# Drosophila melanogaster TFAM (Mitochondrial transcription factor A, isoform B)

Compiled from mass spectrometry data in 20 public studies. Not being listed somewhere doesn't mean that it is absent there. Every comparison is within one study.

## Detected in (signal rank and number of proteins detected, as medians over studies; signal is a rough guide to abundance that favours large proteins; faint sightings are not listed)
- embryo — #350 of 1600 (1 study)
- flight muscle — #510 of 2200 (1 study)
- testis — #1300 of 5700 (1 study)
- larva — #1300 of 5100 (2 studies, 1100 to 1500)
- prepupa — #1500 of 6900 (1 study)
- whole body — #1100 of 3100 (3 studies, 1000 to 1200)
- head — #1500 of 5300 (3 studies, 900 to 1700)
- male accessory gland — #1000 of 1600 (1 study)
- S2R+ cells — #2600 of 4200 (1 study)

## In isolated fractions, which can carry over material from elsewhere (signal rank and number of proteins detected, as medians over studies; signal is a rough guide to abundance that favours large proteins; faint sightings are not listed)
- embryo, nucleus — #190 of 3600 (1 study)
- L2-4 cells, chromatin — #200 of 3400 (1 study)
- Kc167 cells, nucleus — #370 of 3600 (1 study)
- L2-4 cells, final pellet — #400 of 3300 (1 study)
- L2-4 cells, membranes — #660 of 3900 (1 study)
- brain, mitochondria — #510 of 2000 (1 study)
- L2-4 cells, soluble nuclear extract — #800 of 3800 (1 study)

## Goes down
- salm knockdown vs wild type — indirect flight muscles of adult Drosophila melanogaster — 1.7-fold (n=2)
- POLγ exonuclease-deficient mtDNA mutator vs tamas wild-type control — whole third instar Drosophila melanogaster larvae — 1.5-fold (n=4)

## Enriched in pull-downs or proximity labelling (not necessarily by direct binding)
- Shu-FLAG pull-down vs luciferase-FLAG pull-down — anti-FLAG pull-downs from Drosophila melanogaster OSCs expressing Shu-FLAG vs anti-FLAG pull-downs from Drosophila melanogaster OSCs expressing luciferase-FLAG — quantified only in Shu-FLAG (n=3)
- H2A.Z-FlagHA pull-down vs control pull-down — anti-FLAG pull-downs from Drosophila melanogaster ovaries — quantified only in H2A.Z bait (n=3)
- formaldehyde crosslinked vs non-crosslinked — oligo-dT polyA+ RNA pull-downs from Drosophila S2 cells — 13-fold (n=3)

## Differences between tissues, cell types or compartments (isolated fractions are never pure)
- jump muscle vs flight muscle — Drosophila melanogaster — 2.1-fold lower (n=2)